# Serine/threonine-protein phosphatase 2A 65 kDa regulatory subunit A alpha isoform (I79_017545), Cricetulus griseus [G3I2B6]

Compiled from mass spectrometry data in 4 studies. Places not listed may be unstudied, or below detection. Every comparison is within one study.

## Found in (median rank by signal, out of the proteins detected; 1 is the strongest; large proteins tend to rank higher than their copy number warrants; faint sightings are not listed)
CHO-K1 cells [#300 of 4400 (3 studies, 270 to 720)]
CHO-K1GS cells [#630 of 4700 (1 study)]

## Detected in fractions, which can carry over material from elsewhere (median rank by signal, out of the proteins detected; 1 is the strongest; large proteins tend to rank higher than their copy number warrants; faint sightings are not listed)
CHO cells, subcellular fractions pooled [#390 of 4600 (1 study)]